Mus musculus Marchf8 E3 ubiquitin-protein ligase MARCHF8

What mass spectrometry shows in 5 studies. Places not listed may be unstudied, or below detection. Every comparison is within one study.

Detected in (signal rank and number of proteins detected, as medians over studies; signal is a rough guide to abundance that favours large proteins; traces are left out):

• striatum [no. 5400 of 7800 (1 study)]

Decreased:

• tibial bone marrow of adult male C57BL/6JCrl mice; adenine-induced chronic kidney disease vs control diet, both vehicle-treated: 2-fold (n=5)
• liver of mice; CDAHFD vs regular chow: 1.9-fold (n=6)
• spleen of C57BL/6J mice; 4 weeks vs 1 week of age: 1.8-fold (n=10)

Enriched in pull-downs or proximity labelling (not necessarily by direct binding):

• anti-HA pull-downs from immortalized mouse embryonic fibroblasts; LysoTag lysosome IP vs mock IP, wild-type VPS35: quantified only in WT lysosome IP (n=6)
• anti-HA pull-downs from homozygous VPS35 D620N knock-in mouse embryonic fibroblasts; LysoTag lysosome IP vs mock IP: quantified only in DMSO lysosome IP (n=6)